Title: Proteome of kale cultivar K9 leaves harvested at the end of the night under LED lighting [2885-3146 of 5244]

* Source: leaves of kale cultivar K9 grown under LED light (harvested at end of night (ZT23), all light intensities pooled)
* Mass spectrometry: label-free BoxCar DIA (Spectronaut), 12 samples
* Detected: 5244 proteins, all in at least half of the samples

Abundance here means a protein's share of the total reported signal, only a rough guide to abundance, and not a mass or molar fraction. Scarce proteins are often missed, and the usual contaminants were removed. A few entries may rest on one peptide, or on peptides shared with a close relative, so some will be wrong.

rank	id	description	amount (ppm)	seen in
2885	A0A0D3AG68	Photosynthetic NDH subunit of lumenal location 3, chloroplastic	24	12/12
2886	A0A0D3AWE7	V-type proton ATPase subunit	24	12/12
2887	A0A0D3BNG7	Kinesin motor domain-containing protein	24	12/12
2888	A0A0D3ASD0	CS domain-containing protein	24	11/12
2889	A0A0D3B7T8	Transcription elongation factor SPT5	24	12/12
2890	A0A0D3DAK9	YccV-like domain-containing protein	24	12/12
2891	A0A0D3CHI6	Glycosyltransferase	24	12/12
2892	A0A0D3AAK5	Helicase-like transcription factor CHR28	24	12/12
2893	A0A0D3CJ31	WD_REPEATS_REGION domain-containing protein	24	12/12
2894	A0A0D3D586	FAD_binding_3 domain-containing protein	24	9/12
2895	A0A0D2ZRD7	C2H2-type domain-containing protein	24	12/12
2896	A0A0D3DBJ6	Exocyst subunit Exo70 family protein	24	11/12
2897	A0A0D3DSG7	Senescence domain-containing protein	24	11/12
2898	A0A0D3AHS1	K Homology domain-containing protein	24	12/12
2899	A0A0D3AFE4	Uncharacterized protein	24	11/12
2900	A0A0D3A4R5	Cytochrome-c oxidase/ electron carrier	24	12/12
2901	A0A0D3E7A3	Nudix hydrolase domain-containing protein	24	12/12
2902	A0A0D3BPF5	HTH cro/C1-type domain-containing protein	24	12/12
2903	A0A0D3AEE7	7,8-dihydroneopterin aldolase	24	12/12
2904	A0A0D3CTW3	Glutaredoxin domain-containing protein	24	10/12
2905	A0A0D3EDK8	indole-3-acetaldehyde oxidase	24	12/12
2906	A0A0D3CTA1	S10_plectin domain-containing protein	24	12/12
2907	A0A0D3DV40	J domain-containing protein	24	9/12
2908	A0A0D3BEY2	ABC1 domain-containing protein	24	12/12
2909	A0A0D3ALS6	4-hydroxy-4-methyl-2-oxoglutarate aldolase	24	12/12
2910	A0A0D3CD69	Epimerase domain-containing protein	24	12/12
2911	A0A0D3CNV8	WPP domain-containing protein	24	12/12
2912	A0A0D2ZPQ3	Non-specific serine/threonine protein kinase	24	12/12
2913	A0A0D3BQ50	BEACH-type PH domain-containing protein	24	12/12
2914	A0A0D3E603	Stromal processing peptidase, chloroplastic	24	12/12
2915	A0A0D3CMC0	Chromatin-remodeling complex ATPase	24	12/12
2916	A0A0D2ZW57	DCD domain-containing protein	23	12/12
2917	A0A0D3AT91	Sucrose-phosphate synthase	23	12/12
2918	A0A0D3A4X4	DNA-directed RNA polymerase subunit beta	23	12/12
2919	A0A0D3AC83	AAA domain-containing protein	23	12/12
2920	A0A0D3E380	Phosphoribulokinase/uridine kinase domain-containing protein	23	11/12
2921	A0A0D3AS28	S5 DRBM domain-containing protein	23	12/12
2922	A0A0D3AAB3	CYCLIN domain-containing protein	23	9/12
2923	A0A0D3CD30	Pentatricopeptide repeat-containing protein-mitochondrial domain-containing protein	23	12/12
2924	A0A0D3A759	UBC core domain-containing protein	23	12/12
2925	A0A0D3EGM4	PCI domain-containing protein	23	12/12
2926	A0A0D3E586	ATP citrate synthase	23	12/12
2927	A0A0D3DCG3	Seryl-tRNA synthetase	23	12/12
2928	A0A0D3CDF7	Glycosyl hydrolase family 32 N-terminal domain-containing protein	23	12/12
2929	A0A0D3E5U3	Uncharacterized protein	23	12/12
2930	A0A0D3A1W5	PPR_long domain-containing protein	23	12/12
2931	A0A0D3BQ15	C6H2-type domain-containing protein	23	12/12
2932	A0A0D3BK20	Ribosomal_L2_C domain-containing protein	23	12/12
2933	A0A0D3DBQ8	Indole-3-glycerol-phosphate synthase	23	12/12
2934	A0A0D3B3Y6	Protein LOW PSII ACCUMULATION 2, chloroplastic	23	12/12
2935	A0A0D3EBG9	FAS1 domain-containing protein	23	12/12
2936	A0A0D3B125	Aspartokinase	23	12/12
2937	A0A0D3CU21	Ferritin	23	12/12
2938	A0A0D3C073	mitogen-activated protein kinase kinase	23	12/12
2939	A0A0D3B9Z8	Protein-serine/threonine kinase	23	9/12
2940	A0A0D3C5M9	Embryo-specific protein ATS3A	23	12/12
2941	A0A0D3DTF3	Delta-1-pyrroline-5-carboxylate synthase	23	11/12
2942	A0A0D3AI82	CTLH domain-containing protein	23	12/12
2943	A0A0D3B8J1	Leucyl-tRNA synthetase	23	12/12
2944	A0A0D2ZQ06	Lipoxygenase	23	12/12
2945	A0A0D3AFC1	Shikimate dehydrogenase	23	12/12
2946	A0A0D3B411	Clp R domain-containing protein	23	12/12
2947	A0A0D3B0A4	Alpha-galactosidase	23	12/12
2948	A0A0D3CBT0	WD_REPEATS_REGION domain-containing protein	23	12/12
2949	A0A0D3BWB8	Pectin acetylesterase	23	12/12
2950	A0A0D3AJ86	UDP-arabinopyranose mutase	23	12/12
2951	A0A0D3DPH1	PABS domain-containing protein	23	12/12
2952	A0A0D3BVX9	No apical meristem-associated C-terminal domain-containing protein	23	11/12
2953	A0A0D3BID4	GYF domain-containing protein	23	12/12
2954	A0A0D3CW63	O-methyltransferase domain-containing protein	23	12/12
2955	A0A0D3BN48	Dirigent protein	23	12/12
2956	A0A0D3BBZ0	CRM domain-containing protein	23	10/12
2957	A0A0D3DEJ9	XendoU domain-containing protein	23	12/12
2958	A0A0D3C4S4	TPR_REGION domain-containing protein	23	12/12
2959	A0A0D3C648	Cysteine synthase	23	12/12
2960	A0A0D3DIG4	ER lumen protein retaining receptor	23	10/12
2961	A0A0D3C973	Transmembrane 9 superfamily member	23	12/12
2962	A0A0D3E7G2	Vac14_Fig4_bd domain-containing protein	23	12/12
2963	A0A0D3C410	Single-stranded DNA binding protein Ssb-like OB fold domain-containing protein	23	12/12
2964	A0A0D3EHG5	3-oxoacyl-[acyl-carrier-protein] reductase	23	12/12
2965	A0A0D3AUX4	Uncharacterized protein	23	12/12
2966	A0A0D3D5Z5	Lipase_GDSL domain-containing protein	23	12/12
2967	A0A0D3C972	Protein kinase domain-containing protein	23	12/12
2968	A0A0D3C7N5	TAF domain-containing protein	23	12/12
2969	A0A0D3ARF8	14_3_3 domain-containing protein	23	12/12
2970	A0A0D3A5J7	Ycf2 N-terminal domain-containing protein	23	11/12
2971	A0A0D3D0R1	NAD(P)H-quinone oxidoreductase subunit O, chloroplastic	23	12/12
2972	A0A0D3CWQ6	Glycerophosphodiester phosphodiesterase	23	11/12
2973	A0A0D3AUT8	Helicase ATP-binding domain-containing protein	23	12/12
2974	A0A0D3D5F7	Uncharacterized protein	23	12/12
2975	A0A0D3DNF5	Serine/threonine-protein phosphatase	23	12/12
2976	A0A0D3CV63	AB hydrolase-1 domain-containing protein	23	12/12
2977	A0A0D3BN40	RNA helicase	23	12/12
2978	A0A0D3A8A9	Uncharacterized protein	23	11/12
2979	A0A0D3CCE7	RRM domain-containing protein	23	7/12
2980	A0A0D3EC30	60S acidic ribosomal protein P3	23	12/12
2981	A0A0D3AI27	Ribonuclease	23	12/12
2982	A0A0D3B5T1	N-acetyltransferase domain-containing protein	23	12/12
2983	A0A0D3E1H3	Squalene monooxygenase	22	12/12
2984	A0A0D3BND3	FCP1 homology domain-containing protein	22	12/12
2985	A0A0D3BB02	2,4-dienoyl-CoA reductase [(3E)-enoyl-CoA-producing]	22	12/12
2986	A0A0D3EET1	2-hydroxyacyl-CoA lyase	22	12/12
2987	A0A0D3DGL3	Single-stranded DNA binding protein Ssb-like OB fold domain-containing protein	22	12/12
2988	A0A0D3EGN3	NADH dehydrogenase subunit 3	22	11/12
2989	A0A0D2ZQ96	Uncharacterized protein	22	12/12
2990	A0A0D3AC80	Delta(24)-sterol reductase	22	12/12
2991	A0A0D3DRK2	Pectinesterase	22	12/12
2992	A0A0D3B6T7	AAI domain-containing protein	22	12/12
2993	A0A0D3DT70	Protein disulfide-isomerase	22	12/12
2994	A0A0D3B662	F-box domain-containing protein	22	8/12
2995	A0A0D3A2M0	Cellulose synthase	22	12/12
2996	A0A0D3APL0	Glyco_transf_20 domain-containing protein	22	12/12
2997	A0A0D3CKN7	WD_REPEATS_REGION domain-containing protein	22	12/12
2998	A0A0D3BUY5	ATP phosphoribosyltransferase	22	12/12
2999	A0A0D3CT50	Glucose-6-phosphate 1-dehydrogenase	22	12/12
3000	A0A0D3AZJ9	MoCF_biosynth domain-containing protein	22	12/12
3001	A0A0D3A6I4	Nucleosome assembly protein	22	12/12
3002	A0A0D2ZRI2	Large ribosomal subunit protein uL4m	22	12/12
3003	A0A0D3A261	AA_TRNA_LIGASE_II domain-containing protein	22	12/12
3004	A0A0D3EDY6	TOG domain-containing protein	22	12/12
3005	A0A0D3A7X4	PsbP domain-containing protein	22	12/12
3006	A0A0D3AN56	Uncharacterized protein	22	12/12
3007	A0A0D3CNM0	Rieske domain-containing protein	22	12/12
3008	A0A0D3B341	Histone acetyltransferase type B catalytic subunit	22	12/12
3009	A0A0D3C7U5	RNA helicase	22	12/12
3010	A0A0D3CNE9	WD_REPEATS_REGION domain-containing protein	22	12/12
3011	A0A0D3CBH0	PKS_KS domain-containing protein	22	11/12
3012	A0A0D2ZRR8	ATP-dependent DNA helicase	22	12/12
3013	A0A0D3CQR5	Peptide-methionine (R)-S-oxide reductase	22	12/12
3014	PFP-BETA	Pyrophosphate--fructose 6-phosphate 1-phosphotransferase subunit beta	22	12/12
3015	A0A0D3A8N2	Tetraspanin-3	22	12/12
3016	A0A0D3CWL2	Aldedh domain-containing protein	22	12/12
3017	A0A0D3DZJ4	AA_permease_C domain-containing protein	22	9/12
3018	A0A0D3AS21	Methyltransf_11 domain-containing protein	22	8/12
3019	A0A0D3C2G0	Carboxypeptidase	22	12/12
3020	A0A0D3B373	RING-type E3 ubiquitin transferase	22	12/12
3021	A0A0D3C889	Glycosyltransferase	22	8/12
3022	A0A0D3BWZ5	Pectinesterase	22	12/12
3023	A0A0D3BS25	Uncharacterized protein	22	12/12
3024	A0A0D3AEB0	Retinoblastoma-related protein	22	11/12
3025	A0A0D3CKQ4	Serine O-acetyltransferase	22	12/12
3026	A0A0D3AFZ8	Pentacotripeptide-repeat region of PRORP domain-containing protein	22	12/12
3027	A0A0D3DHW4	Phospholipase D	22	12/12
3028	A0A0D3B0Z8	Methyltransferase	22	12/12
3029	A0A0D3CQE3	RRM domain-containing protein	22	12/12
3030	A0A0D3AKB3	L-ascorbate oxidase	22	12/12
3031	A0A0D3DLG1	PKS_ER domain-containing protein	22	12/12
3032	A0A0D3A629	Component of oligomeric Golgi complex 2	22	12/12
3033	A0A0D3DCD8	Nop domain-containing protein	22	12/12
3034	A0A0D3B879	PGR5-like protein 1A, chloroplastic	22	12/12
3035	A0A0D3BMQ6	Protein kinase domain-containing protein	22	12/12
3036	A0A0D3BMQ2	Ubiquitin carboxyl-terminal hydrolase	22	12/12
3037	A0A0D3BUR7	Outer envelope pore protein 24, chloroplastic	22	12/12
3038	A0A0D3BKF4	Protein PAM68, chloroplastic	22	11/12
3039	A0A0D3BR50	Protein kinase domain-containing protein	22	12/12
3040	A0A0D3A131	Histone H3	22	11/12
3041	A0A0D3DNC0	non-specific serine/threonine protein kinase	22	12/12
3042	A0A0D3E7Z9	DNA damage-binding protein 1	22	12/12
3043	A0A0D3E480	ABC transporter domain-containing protein	22	12/12
3044	A0A0D2ZU97	RNA helicase	22	12/12
3045	A0A0D3CA64	UBX domain-containing protein	22	12/12
3046	A0A0D3ACW9	30S ribosomal protein S6	22	12/12
3047	A0A0D3CMS5	K Homology domain-containing protein	21	12/12
3048	A0A0D3CBR7	tRNA pseudouridine(55) synthase	21	10/12
3049	A0A0D3A1N8	Pentacotripeptide-repeat region of PRORP domain-containing protein	21	12/12
3050	A0A0D3CIN6	Proteasome assembly chaperone 2	21	12/12
3051	A0A0D3BQS8	Intron-binding protein aquarius	21	12/12
3052	A0A0D3D188	O-methyltransferase domain-containing protein	21	12/12
3053	A0A0D3B378	Peroxin-5	21	12/12
3054	A0A0D2ZSV7	NYN domain-containing protein	21	12/12
3055	A0A0D3A2J3	Uncharacterized protein	21	12/12
3056	A0A0D3AXR9	Cytochrome P450	21	12/12
3057	A0A0D3CVB0	Prolyl-tRNA synthetase	21	12/12
3058	A0A0D3AWT9	Thiolase C-terminal domain-containing protein	21	12/12
3059	A0A0D3DDD1	Succinate--CoA ligase	21	12/12
3060	A0A0D3AZU9	Mannosyl-glycoprotein endo-beta-N-acetylglucosaminidase	21	9/12
3061	A0A0D3DIG2	EF-hand domain-containing protein	21	12/12
3062	A0A0D3A7W6	1-deoxy-D-xylulose-5-phosphate synthase	21	12/12
3063	A0A0D3A8Z0	BSD2 cysteine rich domain-containing protein	21	12/12
3064	A0A0D3BMX6	Amine oxidase	21	12/12
3065	A0A0D3BQP0	S4 RNA-binding domain-containing protein	21	11/12
3066	A0A0D3DZH0	Peptidyl-prolyl cis-trans isomerase	21	12/12
3067	A0A0D3DTT9	Cystathionine beta-lyase, chloroplastic	21	11/12
3068	A0A0D3AEC2	C3H1-type domain-containing protein	21	12/12
3069	A0A0D3A2D8	Nuclear pore complex protein Nup85	21	12/12
3070	A0A0D3D725	PABS domain-containing protein	21	11/12
3071	A0A0D3C9X3	AB hydrolase-1 domain-containing protein	21	12/12
3072	A0A0D3AVI5	4-diphosphocytidyl-2C-methyl-D-erythritol synthase	21	12/12
3073	A0A0D3DC66	Uncharacterized protein	21	12/12
3074	A0A0D3BNH6	SCD domain-containing protein	21	12/12
3075	A0A0D3D9J0	Smr domain-containing protein	21	12/12
3076	A0A0D3A739	ACB domain-containing protein	21	12/12
3077	A0A0D3BHD5	Mitogen-activated protein kinase	21	12/12
3078	A0A0D3CZM3	Coiled-coil domain-containing protein	21	12/12
3079	A0A0D3B0P8	diaminopimelate decarboxylase	21	12/12
3080	A0A0D3CBX5	RNA helicase	21	12/12
3081	A0A0D3CA50	ANK_REP_REGION domain-containing protein	21	12/12
3082	A0A0D3C3K3	F-box domain-containing protein	21	12/12
3083	A0A0D3DML1	mRNA cap-binding protein	21	12/12
3084	A0A0D3AIU3	Peptidylprolyl isomerase	21	12/12
3085	A0A0D3CD27	CobW C-terminal domain-containing protein	21	12/12
3086	A0A0D3C9Y4	non-specific serine/threonine protein kinase	21	12/12
3087	A0A0D3CLJ2	Threonine dehydratase	21	12/12
3088	A0A0D3ALA9	Lipocln_cytosolic_FA-bd_dom domain-containing protein	21	7/12
3089	A0A0D3B526	Transmembrane protein 70, mitochondrial	21	12/12
3090	A0A0D3C1J2	MATH domain-containing protein	21	12/12
3091	A0A0D3BYA6	Arf-GAP domain-containing protein	21	12/12
3092	A0A0D3BBQ0	Usp domain-containing protein	21	12/12
3093	A0A0D3CNC6	Methyltransf_11 domain-containing protein	21	6/12
3094	A0A0D3CFU4	AMP-binding domain-containing protein	21	12/12
3095	A0A0D3A1R7	Disease resistance R13L4/SHOC-2-like LRR domain-containing protein	21	12/12
3096	A0A0D3BNL1	CP12 domain-containing protein	21	7/12
3097	A0A0D2ZUM6	Aminotran_1_2 domain-containing protein	21	12/12
3098	A0A0D3CQZ7	Mediator of RNA polymerase II transcription subunit 13	21	10/12
3099	A0A0D3A6Y4	Protochlorophyllide reductase	21	12/12
3100	A0A0D3CC27	E1_dh domain-containing protein	21	12/12
3101	A0A0D3DJU9	C2 domain-containing protein	21	12/12
3102	A0A0D3B4C3	Peptidase S26 domain-containing protein	21	12/12
3103	A0A0D3CM15	2Fe-2S ferredoxin-type domain-containing protein	21	12/12
3104	A0A0D3E4Z6	Patatin	21	12/12
3105	A0A0D3DUW3	Tubulin gamma chain	21	12/12
3106	A0A0D3CWI5	5'-nucleotidase	21	12/12
3107	A0A0D3ALC6	MI domain-containing protein	21	12/12
3108	A0A0D3CYU3	RRM domain-containing protein	21	12/12
3109	A0A0D3DYR9	zf-LSD1 domain-containing protein	21	12/12
3110	A0A0D3CY84	Beta-N-acetylhexosaminidase	21	12/12
3111	A0A0D3E6V0	PDZ domain-containing protein	21	12/12
3112	A0A0D3CCH1	Alkaline/neutral invertase	21	12/12
3113	A0A0D3E4S7	Flavin-containing monooxygenase	21	12/12
3114	A0A0D3DF35	GST C-terminal domain-containing protein	21	12/12
3115	A0A0D3BHH3	E3 UFM1-protein ligase 1 homolog	21	12/12
3116	A0A0D3B5T3	Uncharacterized protein	21	12/12
3117	A0A0D3ECJ9	AAA domain-containing protein	21	12/12
3118	A0A0D3E1M0	Superoxide dismutase	21	12/12
3119	A0A0D3B996	Tyrosine-protein phosphatase domain-containing protein	21	12/12
3120	A0A0D3CD64	AP-4 complex subunit epsilon	20	12/12
3121	A0A0D3C6D1	3-phosphoshikimate 1-carboxyvinyltransferase	20	12/12
3122	A0A0D3AHC7	Protein LURP-one-related 15	20	12/12
3123	A0A0D3DV62	PMEI domain-containing protein	20	12/12
3124	A0A0D3AC14	DUF1995 domain-containing protein	20	12/12
3125	A0A0D3ED36	cathepsin H	20	12/12
3126	A0A0D3C1M8	Uncharacterized protein	20	12/12
3127	A0A0D3DN53	DUF3700 domain-containing protein	20	12/12
3128	A0A0D3C9Z8	EXS domain-containing protein	20	12/12
3129	A0A0D3BNA1	L-ascorbate oxidase homolog	20	12/12
3130	A0A0D3C0L6	Isoleucyl-tRNA synthetase	20	12/12
3131	A0A0D3CN72	Isopentenyl-diphosphate Delta-isomerase	20	12/12
3132	A0A0D2ZSK5	AB hydrolase-1 domain-containing protein	20	12/12
3133	A0A0D3D8S2	Uncharacterized protein	20	12/12
3134	A0A0D3BY50	Diphosphomevalonate decarboxylase	20	12/12
3135	A0A0D3DEU6	(S)-2-hydroxy-acid oxidase	20	12/12
3136	A0A0D3B4P5	Haloacid dehalogenase-like hydrolase domain-containing protein At2g33255	20	11/12
3137	A0A0D3DK81	DNA replication licensing factor MCM2	20	12/12
3138	A0A0D3EFL1	SWIB domain-containing protein	20	12/12
3139	A0A0D3AW02	Cytochrome P450	20	12/12
3140	A0A0D3D585	Protein kinase domain-containing protein	20	12/12
3141	A0A0D3CBD0	Uncharacterized protein	20	12/12
3142	A0A0D3CLV7	Protein kinase domain-containing protein	20	11/12
3143	A0A0D3CMX0	CCT-theta	20	12/12
3144	A0A0D3D1B4	alcohol dehydrogenase	20	12/12
3145	A0A0D3BGS1	Acid phosphatase	20	12/12
3146	A0A0D3AQE3	Uncharacterized protein	20	10/12